== dsbG – Thiol:disulfide interchange protein in Pseudomonas putida [Q88F62] ==

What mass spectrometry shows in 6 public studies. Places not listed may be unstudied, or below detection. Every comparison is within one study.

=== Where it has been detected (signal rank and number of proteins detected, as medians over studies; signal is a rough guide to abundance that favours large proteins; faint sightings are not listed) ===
* cultured cells | no. 1100 of 2600 (4 studies, 850 to 1200)

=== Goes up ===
* Pseudomonas putida KT2440 wild-type strain cultures | acetate vs glucose as carbon source | 27-fold (n=3)

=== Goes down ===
* Pseudomonas putida KT2440 strain HGL0496 cultured in M9 glucose medium | isoprenol vs no isoprenol | 2.3-fold (n=3)